**Protein composition of mouse cerebral cortex from Aldh5a1 knockout and wild-type mice [1-438 of 7009]**

Cerebral cortex was dissected from adult mice lacking succinic semialdehyde dehydrogenase (encoded by Aldh5a1) and from wild-type mice, then homogenized and analysed whole by data-independent label-free proteomics. SSADH catalyses the last step of GABA breakdown, converting succinic semialdehyde to succinate. Without it, GABA and gamma-hydroxybutyrate accumulate, which models a human neurometabolic disorder with seizures and cognitive deficits. Both genotypes are pooled here, so the list describes cortex in general.

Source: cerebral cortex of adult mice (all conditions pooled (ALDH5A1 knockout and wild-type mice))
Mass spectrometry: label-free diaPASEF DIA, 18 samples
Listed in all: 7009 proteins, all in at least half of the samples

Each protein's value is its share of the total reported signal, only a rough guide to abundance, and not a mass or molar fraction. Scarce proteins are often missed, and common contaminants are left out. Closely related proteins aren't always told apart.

| rank | gene | amount (%) | detected in |
| --- | --- | --- | --- |
| 1 | Atp1a2 | 1.2 | 18/18 |
| 2 | Calm1/Calm2/Calm3 | 1 | 18/18 |
| 3 | Hspa8 | 0.94 | 18/18 |
| 4 | Atp5f1b | 0.87 | 18/18 |
| 5 | H2ac4/H2ac6/H2ac7/… | 0.86 | 18/18 |
| 6 | Basp1 | 0.69 | 18/18 |
| 7 | Aldoa | 0.68 | 18/18 |
| 8 | Dpysl2 | 0.65 | 18/18 |
| 9 | Eef1a1 | 0.61 | 18/18 |
| 10 | Ywhae | 0.55 | 18/18 |
| 11 | Atp5f1a | 0.54 | 18/18 |
| 12 | Tubb4b | 0.53 | 18/18 |
| 13 | Thy1 | 0.5 | 18/18 |
| 14 | Mif | 0.49 | 18/18 |
| 15 | Tubb2a | 0.47 | 18/18 |
| 16 | Gpm6a | 0.46 | 18/18 |
| 17 | Atp1a3 | 0.46 | 18/18 |
| 18 | Mapt | 0.45 | 18/18 |
| 19 | Atp1b1 | 0.44 | 18/18 |
| 20 | Ywhag | 0.42 | 18/18 |
| 21 | Dpysl3 | 0.42 | 18/18 |
| 22 | Atp1a1 | 0.4 | 18/18 |
| 23 | Tubb2b | 0.4 | 18/18 |
| 24 | Slc25a4 | 0.39 | 18/18 |
| 25 | Actb | 0.38 | 18/18 |
| 26 | Tubb5 | 0.37 | 18/18 |
| 27 | Sncb | 0.36 | 18/18 |
| 28 | Crmp1 | 0.36 | 18/18 |
| 29 | Ywhaz | 0.36 | 18/18 |
| 30 | Sptan1 | 0.35 | 18/18 |
| 31 | Ldha | 0.34 | 18/18 |
| 32 | Gnb1 | 0.32 | 18/18 |
| 33 | Slc25a5 | 0.32 | 18/18 |
| 34 | Ckb | 0.3 | 18/18 |
| 35 | Marcks | 0.3 | 18/18 |
| 36 | Stxbp1 | 0.3 | 18/18 |
| 37 | Gnao1 | 0.3 | 18/18 |
| 38 | Got1 | 0.3 | 18/18 |
| 39 | Aco2 | 0.29 | 18/18 |
| 40 | Ncam1 | 0.29 | 18/18 |
| 41 | Atp5pd | 0.27 | 18/18 |
| 42 | Slc1a2 | 0.27 | 18/18 |
| 43 | Tubb3 | 0.26 | 18/18 |
| 44 | Mdh1 | 0.25 | 18/18 |
| 45 | Hspa1b | 0.25 | 18/18 |
| 46 | Ywhah | 0.25 | 18/18 |
| 47 | Ywhaq | 0.25 | 18/18 |
| 48 | Cltc | 0.25 | 18/18 |
| 49 | Atp5f1c | 0.24 | 18/18 |
| 50 | Sod1 | 0.24 | 18/18 |
| 51 | Tpi1 | 0.24 | 18/18 |
| 52 | Cs | 0.24 | 18/18 |
| 53 | Atp4a | 0.24 | 18/18 |
| 54 | Cox5a | 0.23 | 18/18 |
| 55 | Hsp90ab1 | 0.23 | 18/18 |
| 56 | Acta2 | 0.23 | 18/18 |
| 57 | Actbl2 | 0.22 | 18/18 |
| 58 | Pgk1 | 0.22 | 18/18 |
| 59 | Nme1 | 0.22 | 18/18 |
| 60 | Prdx2 | 0.22 | 18/18 |
| 61 | Cox5b | 0.22 | 18/18 |
| 62 | Tuba3a | 0.21 | 17/18 |
| 63 | Hpca | 0.21 | 18/18 |
| 64 | H2bc7/H2bc12 | 0.21 | 18/18 |
| 65 | Atp5mf | 0.2 | 18/18 |
| 66 | Uchl1 | 0.2 | 18/18 |
| 67 | Hnrnpk | 0.2 | 18/18 |
| 68 | Txn | 0.2 | 18/18 |
| 69 | Gapdh | 0.19 | 18/18 |
| 70 | Tuba1b | 0.19 | 18/18 |
| 71 | Pgam1 | 0.19 | 18/18 |
| 72 | Vdac1 | 0.19 | 18/18 |
| 73 | Ppp3ca | 0.18 | 18/18 |
| 74 | Ldhb | 0.18 | 18/18 |
| 75 | Ywhab | 0.18 | 18/18 |
| 76 | Prdx5 | 0.18 | 18/18 |
| 77 | Fabp5 | 0.18 | 18/18 |
| 78 | Fkbp1a | 0.18 | 18/18 |
| 79 | Syn1 | 0.18 | 18/18 |
| 80 | Cox4i1 | 0.18 | 18/18 |
| 81 | Sh3gl2 | 0.18 | 18/18 |
| 82 | Cntn1 | 0.17 | 18/18 |
| 83 | Pcp4 | 0.17 | 18/18 |
| 84 | Atp6v1a | 0.17 | 18/18 |
| 85 | Cfl1 | 0.16 | 18/18 |
| 86 | Hpcal4 | 0.16 | 18/18 |
| 87 | Aldoc | 0.16 | 18/18 |
| 88 | Dbn1 | 0.16 | 18/18 |
| 89 | Atp2b1 | 0.16 | 18/18 |
| 90 | Septin7 | 0.16 | 18/18 |
| 91 | Marcksl1 | 0.16 | 18/18 |
| 92 | Camk2b | 0.16 | 18/18 |
| 93 | Hspd1 | 0.16 | 18/18 |
| 94 | Fscn1 | 0.15 | 18/18 |
| 95 | Hk1 | 0.15 | 18/18 |
| 96 | Ddah1 | 0.15 | 18/18 |
| 97 | Uqcrc1 | 0.15 | 18/18 |
| 98 | Rps27a | 0.15 | 18/18 |
| 99 | Slc25a22 | 0.15 | 18/18 |
| 100 | Vcp | 0.15 | 18/18 |
| 101 | Syngr3 | 0.15 | 18/18 |
| 102 | Arhgap22 | 0.15 | 18/18 |
| 103 | Csl | 0.15 | 18/18 |
| 104 | Ndufa4 | 0.14 | 18/18 |
| 105 | Got2 | 0.14 | 18/18 |
| 106 | Dnm1 | 0.14 | 18/18 |
| 107 | Snca | 0.14 | 18/18 |
| 108 | Hnrnpa2b1 | 0.14 | 18/18 |
| 109 | Gnb2 | 0.14 | 18/18 |
| 110 | Slc1a6 | 0.14 | 16/18 |
| 111 | Atp6v0d1 | 0.14 | 18/18 |
| 112 | Cox7a2 | 0.14 | 18/18 |
| 113 | Camk2a | 0.14 | 18/18 |
| 114 | Gpi | 0.14 | 18/18 |
| 115 | Map1a | 0.14 | 18/18 |
| 116 | Hspa5 | 0.13 | 18/18 |
| 117 | Syp | 0.13 | 18/18 |
| 118 | Amph | 0.13 | 18/18 |
| 119 | Ppp2r1a | 0.13 | 18/18 |
| 120 | Eno2 | 0.13 | 18/18 |
| 121 | Slc25a12 | 0.13 | 18/18 |
| 122 | Sv2a | 0.13 | 18/18 |
| 123 | Uba1 | 0.13 | 18/18 |
| 124 | Map2 | 0.13 | 18/18 |
| 125 | H1-3 | 0.13 | 18/18 |
| 126 | Ube2n | 0.13 | 18/18 |
| 127 | Atp2a2 | 0.13 | 18/18 |
| 128 | Tuba4a | 0.13 | 18/18 |
| 129 | Cend1 | 0.13 | 18/18 |
| 130 | Ppp2cb | 0.13 | 18/18 |
| 131 | Hspe1 | 0.13 | 18/18 |
| 132 | Sptbn1 | 0.12 | 18/18 |
| 133 | H1-4 | 0.12 | 18/18 |
| 134 | Hsp90aa1 | 0.12 | 18/18 |
| 135 | Stmn1 | 0.12 | 18/18 |
| 136 | Mdh2 | 0.12 | 18/18 |
| 137 | Atp5mk | 0.12 | 18/18 |
| 138 | Dpysl5 | 0.12 | 18/18 |
| 139 | Idh3a | 0.12 | 18/18 |
| 140 | Cnp | 0.12 | 18/18 |
| 141 | Wdr1 | 0.12 | 18/18 |
| 142 | Atp6v1b1 | 0.12 | 18/18 |
| 143 | Gnai2 | 0.12 | 18/18 |
| 144 | Pkm | 0.12 | 18/18 |
| 145 | Atp6v1b2 | 0.12 | 18/18 |
| 146 | Tpm3 | 0.12 | 18/18 |
| 147 | Bin1 | 0.12 | 18/18 |
| 148 | Pfn2 | 0.12 | 18/18 |
| 149 | Cox7c | 0.11 | 18/18 |
| 150 | Syt1 | 0.11 | 18/18 |
| 151 | Map1lc3b | 0.11 | 18/18 |
| 152 | Glud1 | 0.11 | 18/18 |
| 153 | Rtn3 | 0.11 | 18/18 |
| 154 | Gdi2 | 0.11 | 18/18 |
| 155 | Mtatp8 | 0.11 | 18/18 |
| 156 | Rab11b | 0.11 | 18/18 |
| 157 | Dync1h1 | 0.11 | 18/18 |
| 158 | Rac3 | 0.11 | 18/18 |
| 159 | Nefm | 0.11 | 18/18 |
| 160 | Eef2 | 0.11 | 18/18 |
| 161 | Dbi | 0.11 | 18/18 |
| 162 | Clta | 0.11 | 18/18 |
| 163 | Phb1 | 0.11 | 18/18 |
| 164 | Prkcg | 0.11 | 18/18 |
| 165 | Gfap | 0.11 | 18/18 |
| 166 | Syngr1 | 0.11 | 18/18 |
| 167 | Scrn1 | 0.11 | 18/18 |
| 168 | Vsnl1 | 0.11 | 18/18 |
| 169 | Dclk1 | 0.1 | 18/18 |
| 170 | Abat | 0.1 | 18/18 |
| 171 | Alb | 0.1 | 18/18 |
| 172 | Tubb4a | 0.1 | 18/18 |
| 173 | Dld | 0.1 | 18/18 |
| 174 | Rps12 | 0.1 | 18/18 |
| 175 | Rpsa | 0.1 | 18/18 |
| 176 | Gap43 | 0.1 | 18/18 |
| 177 | Sdhb | 0.1 | 18/18 |
| 178 | Eno1 | 0.1 | 18/18 |
| 179 | H4c1 | 0.1 | 18/18 |
| 180 | Pebp1 | 0.099 | 18/18 |
| 181 | Hspa9 | 0.099 | 18/18 |
| 182 | Gda | 0.098 | 18/18 |
| 183 | Ndrg2 | 0.098 | 18/18 |
| 184 | Ptprz1 | 0.098 | 18/18 |
| 185 | Eef1a2 | 0.097 | 18/18 |
| 186 | Eif4a2 | 0.096 | 18/18 |
| 187 | Slc25a3 | 0.095 | 18/18 |
| 188 | Hsp90b1 | 0.094 | 18/18 |
| 189 | Pcbp2 | 0.093 | 18/18 |
| 190 | Ppp1cb | 0.093 | 18/18 |
| 191 | Rps20 | 0.092 | 18/18 |
| 192 | Apoe | 0.092 | 18/18 |
| 193 | Rplp2 | 0.091 | 18/18 |
| 194 | Gdi1 | 0.091 | 18/18 |
| 195 | Cdc42 | 0.091 | 18/18 |
| 196 | Mbp | 0.091 | 18/18 |
| 197 | Hnrnpu | 0.09 | 18/18 |
| 198 | Rps14 | 0.09 | 18/18 |
| 199 | Calr | 0.09 | 18/18 |
| 200 | Prdx6 | 0.088 | 18/18 |
| 201 | Atp5f1d | 0.087 | 18/18 |
| 202 | Hnrnpf | 0.087 | 18/18 |
| 203 | Rac1 | 0.087 | 18/18 |
| 204 | Map1b | 0.087 | 18/18 |
| 205 | Myl6 | 0.086 | 18/18 |
| 206 | Dstn | 0.086 | 18/18 |
| 207 | Hnrnpa1 | 0.086 | 18/18 |
| 208 | Capzb | 0.086 | 18/18 |
| 209 | Nsf | 0.086 | 18/18 |
| 210 | Cplx2 | 0.085 | 18/18 |
| 211 | Pdia3 | 0.085 | 18/18 |
| 212 | Uqcrc2 | 0.084 | 18/18 |
| 213 | Prdx3 | 0.084 | 18/18 |
| 214 | Suclg1 | 0.084 | 18/18 |
| 215 | Vim | 0.083 | 18/18 |
| 216 | Dpysl4 | 0.082 | 18/18 |
| 217 | Rtn4 | 0.082 | 18/18 |
| 218 | Rhoa | 0.082 | 18/18 |
| 219 | Pklr | 0.082 | 18/18 |
| 220 | Cox6a1 | 0.081 | 18/18 |
| 221 | Ap2a1 | 0.081 | 18/18 |
| 222 | Hnrnpl | 0.081 | 18/18 |
| 223 | Hint1 | 0.081 | 18/18 |
| 224 | Rpl14 | 0.08 | 18/18 |
| 225 | Gpm6b | 0.08 | 18/18 |
| 226 | Actr3 | 0.08 | 18/18 |
| 227 | Snap25 | 0.08 | 18/18 |
| 228 | Camk2g | 0.08 | 18/18 |
| 229 | Ckm | 0.079 | 18/18 |
| 230 | Prdx1 | 0.079 | 18/18 |
| 231 | Vdac3 | 0.079 | 18/18 |
| 232 | Mapk1 | 0.079 | 18/18 |
| 233 | Hnrnpd | 0.077 | 18/18 |
| 234 | Ina | 0.077 | 18/18 |
| 235 | Fabp7 | 0.076 | 18/18 |
| 236 | Oxct1 | 0.076 | 18/18 |
| 237 | Mt3 | 0.076 | 18/18 |
| 238 | Ncald | 0.076 | 18/18 |
| 239 | Vdac2 | 0.075 | 18/18 |
| 240 | Gprin1 | 0.074 | 18/18 |
| 241 | Scamp5 | 0.074 | 18/18 |
| 242 | Cycs | 0.073 | 18/18 |
| 243 | Ap2b1 | 0.072 | 18/18 |
| 244 | Cbr1 | 0.072 | 18/18 |
| 245 | Eif5a | 0.072 | 18/18 |
| 246 | Bsg | 0.072 | 18/18 |
| 247 | Pacsin1 | 0.072 | 18/18 |
| 248 | Sdha | 0.072 | 18/18 |
| 249 | Atp1b2 | 0.072 | 18/18 |
| 250 | Atp6v0a1 | 0.071 | 18/18 |
| 251 | Dynll1 | 0.071 | 18/18 |
| 252 | V9GX06 | 0.071 | 18/18 |
| 253 | Ndufs2 | 0.071 | 18/18 |
| 254 | Rps25 | 0.071 | 18/18 |
| 255 | Fus | 0.07 | 18/18 |
| 256 | Arf3/Arf1 | 0.07 | 18/18 |
| 257 | Ncdn | 0.069 | 18/18 |
| 258 | Rps3 | 0.069 | 18/18 |
| 259 | Eef1g | 0.069 | 18/18 |
| 260 | Ndufs3 | 0.069 | 18/18 |
| 261 | H1-1 | 0.069 | 18/18 |
| 262 | Septin5 | 0.068 | 18/18 |
| 263 | Gm49601 | 0.068 | 18/18 |
| 264 | Tubb1 | 0.068 | 18/18 |
| 265 | H3-5/H3-3a | 0.068 | 18/18 |
| 266 | Idh1 | 0.068 | 18/18 |
| 267 | Rpl27a | 0.067 | 18/18 |
| 268 | Atp2a3 | 0.067 | 18/18 |
| 269 | Nefl | 0.067 | 18/18 |
| 270 | Cisd1 | 0.066 | 18/18 |
| 271 | Ptges3 | 0.066 | 18/18 |
| 272 | Rpl12 | 0.066 | 18/18 |
| 273 | Ran | 0.066 | 18/18 |
| 274 | Sptbn2 | 0.066 | 18/18 |
| 275 | Pdhb | 0.066 | 18/18 |
| 276 | Plp1 | 0.065 | 18/18 |
| 277 | Arpc3 | 0.065 | 18/18 |
| 278 | Tufm | 0.065 | 18/18 |
| 279 | Rpl8 | 0.064 | 18/18 |
| 280 | Psap | 0.064 | 18/18 |
| 281 | Otub1 | 0.064 | 18/18 |
| 282 | Pgrmc1 | 0.064 | 18/18 |
| 283 | Sucla2 | 0.064 | 18/18 |
| 284 | Cox6c | 0.063 | 18/18 |
| 285 | Ppp3cb | 0.063 | 18/18 |
| 286 | Rps13 | 0.063 | 18/18 |
| 287 | Atp5me | 0.063 | 18/18 |
| 288 | Stx1b | 0.063 | 18/18 |
| 289 | Ppia | 0.063 | 18/18 |
| 290 | Phyhipl | 0.063 | 18/18 |
| 291 | Ahcyl2 | 0.062 | 18/18 |
| 292 | Mapre3 | 0.062 | 18/18 |
| 293 | Rps9 | 0.062 | 18/18 |
| 294 | Stxbp2 | 0.062 | 18/18 |
| 295 | Rab14 | 0.062 | 18/18 |
| 296 | Vamp3 | 0.061 | 18/18 |
| 297 | Pld3 | 0.061 | 18/18 |
| 298 | Tubal3 | 0.061 | 18/18 |
| 299 | Cdh13 | 0.06 | 18/18 |
| 300 | Camkv | 0.06 | 18/18 |
| 301 | Apoa1 | 0.06 | 18/18 |
| 302 | Dlg2 | 0.06 | 18/18 |
| 303 | Ogdh | 0.059 | 18/18 |
| 304 | Ppp3r1 | 0.059 | 18/18 |
| 305 | Ctsb | 0.059 | 18/18 |
| 306 | Ndufs1 | 0.059 | 18/18 |
| 307 | Rab5c | 0.059 | 18/18 |
| 308 | Rpl7a | 0.059 | 18/18 |
| 309 | Pfkm | 0.058 | 18/18 |
| 310 | Acp1 | 0.058 | 18/18 |
| 311 | Rps10 | 0.058 | 18/18 |
| 312 | Rab3a | 0.058 | 18/18 |
| 313 | Tagln3 | 0.058 | 18/18 |
| 314 | Vapa | 0.057 | 18/18 |
| 315 | Map6 | 0.057 | 18/18 |
| 316 | Dmtn | 0.057 | 18/18 |
| 317 | Cpne5 | 0.057 | 18/18 |
| 318 | Hspa2 | 0.056 | 18/18 |
| 319 | Sod2 | 0.056 | 18/18 |
| 320 | Cct2 | 0.056 | 18/18 |
| 321 | Rrn3 | 0.056 | 18/18 |
| 322 | Ntm | 0.056 | 18/18 |
| 323 | Synj1 | 0.056 | 18/18 |
| 324 | Ppib | 0.056 | 18/18 |
| 325 | Cmpk1 | 0.056 | 18/18 |
| 326 | Mtco2 | 0.055 | 18/18 |
| 327 | Atp2b2 | 0.055 | 18/18 |
| 328 | Dnajc11 | 0.055 | 18/18 |
| 329 | Cltb | 0.055 | 18/18 |
| 330 | Nptn | 0.055 | 18/18 |
| 331 | Ak1 | 0.054 | 18/18 |
| 332 | Uqcr10 | 0.054 | 18/18 |
| 333 | Uqcrfs1 | 0.054 | 18/18 |
| 334 | Vps35 | 0.053 | 18/18 |
| 335 | Cnrip1 | 0.053 | 18/18 |
| 336 | Fxyd6 | 0.053 | 18/18 |
| 337 | Rps15a | 0.053 | 18/18 |
| 338 | Rab7a | 0.053 | 18/18 |
| 339 | Gpd2 | 0.053 | 18/18 |
| 340 | Stx1a | 0.053 | 18/18 |
| 341 | Srsf3 | 0.053 | 18/18 |
| 342 | Rack1 | 0.053 | 18/18 |
| 343 | Lsamp | 0.053 | 18/18 |
| 344 | Ndufc2 | 0.052 | 18/18 |
| 345 | Hnrnph2 | 0.052 | 18/18 |
| 346 | Rps19 | 0.052 | 18/18 |
| 347 | Glo1 | 0.052 | 18/18 |
| 348 | Arhgdia | 0.052 | 18/18 |
| 349 | Matr3 | 0.051 | 18/18 |
| 350 | Rhob | 0.051 | 18/18 |
| 351 | Rufy3 | 0.051 | 18/18 |
| 352 | Rps8 | 0.051 | 18/18 |
| 353 | Rpl6 | 0.051 | 18/18 |
| 354 | Rpl13 | 0.051 | 18/18 |
| 355 | Actr1a | 0.051 | 18/18 |
| 356 | Ube2d2 | 0.05 | 18/18 |
| 357 | Gstm7 | 0.05 | 18/18 |
| 358 | Cct8 | 0.05 | 18/18 |
| 359 | Srsf1 | 0.049 | 18/18 |
| 360 | Uqcrb | 0.049 | 18/18 |
| 361 | Rps21 | 0.049 | 18/18 |
| 362 | Rpl15 | 0.049 | 18/18 |
| 363 | Tpt1 | 0.049 | 18/18 |
| 364 | Efhd2 | 0.048 | 18/18 |
| 365 | Nipsnap2 | 0.048 | 18/18 |
| 366 | Rph3a | 0.048 | 18/18 |
| 367 | Syn2 | 0.048 | 18/18 |
| 368 | Phb2 | 0.048 | 18/18 |
| 369 | Rap1a | 0.047 | 18/18 |
| 370 | Cyc1 | 0.047 | 18/18 |
| 371 | Lancl1 | 0.047 | 18/18 |
| 372 | Cyrib | 0.047 | 18/18 |
| 373 | Rpl27 | 0.047 | 18/18 |
| 374 | Gstm5 | 0.047 | 18/18 |
| 375 | Bdh1 | 0.047 | 18/18 |
| 376 | Gng3 | 0.047 | 18/18 |
| 377 | Rab5a | 0.047 | 18/18 |
| 378 | Rpl3 | 0.046 | 18/18 |
| 379 | Rps18 | 0.046 | 18/18 |
| 380 | Psma7 | 0.046 | 18/18 |
| 381 | Aldoart2 | 0.046 | 18/18 |
| 382 | Atp5pf | 0.046 | 18/18 |
| 383 | Cadps | 0.046 | 18/18 |
| 384 | Hk2 | 0.046 | 16/18 |
| 385 | Rpl22 | 0.046 | 18/18 |
| 386 | Add1 | 0.046 | 18/18 |
| 387 | Aldoart1 | 0.045 | 16/18 |
| 388 | Pfn1 | 0.045 | 18/18 |
| 389 | Ddx5 | 0.045 | 18/18 |
| 390 | Sh3bgrl3 | 0.045 | 18/18 |
| 391 | Atox1 | 0.045 | 18/18 |
| 392 | Rab1a | 0.045 | 18/18 |
| 393 | Sfxn5 | 0.045 | 18/18 |
| 394 | Rps2 | 0.045 | 18/18 |
| 395 | Septin11 | 0.045 | 18/18 |
| 396 | Ndufa10 | 0.044 | 18/18 |
| 397 | Reep5 | 0.044 | 18/18 |
| 398 | Dlst | 0.044 | 18/18 |
| 399 | Cadm2 | 0.044 | 18/18 |
| 400 | Rps11 | 0.044 | 18/18 |
| 401 | Slc12a5 | 0.044 | 18/18 |
| 402 | Omg | 0.044 | 18/18 |
| 403 | Atp2b4 | 0.044 | 18/18 |
| 404 | Pdha1 | 0.044 | 18/18 |
| 405 | Hnrnpa0 | 0.044 | 18/18 |
| 406 | Tcp1 | 0.043 | 18/18 |
| 407 | Ap2s1 | 0.043 | 18/18 |
| 408 | Tardbp | 0.043 | 18/18 |
| 409 | Gm20441 | 0.043 | 18/18 |
| 410 | Plxna4 | 0.043 | 18/18 |
| 411 | Srcin1 | 0.043 | 18/18 |
| 412 | Cap2 | 0.043 | 18/18 |
| 413 | Tpm1 | 0.043 | 18/18 |
| 414 | Napb | 0.043 | 18/18 |
| 415 | Snap91 | 0.043 | 18/18 |
| 416 | Ppp1ca | 0.043 | 18/18 |
| 417 | Ndufv2 | 0.043 | 18/18 |
| 418 | Nedd8 | 0.043 | 18/18 |
| 419 | Atp6v1e1 | 0.043 | 18/18 |
| 420 | Bcan | 0.043 | 18/18 |
| 421 | Ppp2r2a | 0.043 | 18/18 |
| 422 | Atp6v1c1 | 0.043 | 18/18 |
| 423 | Khsrp | 0.042 | 18/18 |
| 424 | Gpd1l | 0.042 | 18/18 |
| 425 | Pafah1b2 | 0.042 | 18/18 |
| 426 | Pea15 | 0.042 | 18/18 |
| 427 | Slc6a1 | 0.042 | 18/18 |
| 428 | Sumo3 | 0.042 | 18/18 |
| 429 | Aldh2 | 0.042 | 18/18 |
| 430 | Phf24 | 0.042 | 18/18 |
| 431 | Rap1gds1 | 0.042 | 18/18 |
| 432 | Immt | 0.042 | 18/18 |
| 433 | Nup85 | 0.042 | 18/18 |
| 434 | Nfasc | 0.041 | 18/18 |
| 435 | Ly6h | 0.041 | 18/18 |
| 436 | Gna11 | 0.041 | 18/18 |
| 437 | L1cam | 0.041 | 18/18 |
| 438 | Ndufa13 | 0.041 | 18/18 |

Beta- and alpha-globin rank near the top because the brains were taken without perfusion and still held blood. Beyond them, the list is typical of neural tissue. It includes the astrocytic and neuronal sodium pump subunits (Atp1a2, Atp1a3), the astrocytic glutamate transporter Slc1a2, synaptic proteins such as beta-synuclein and Stxbp1, and abundant tubulins and 14-3-3 proteins.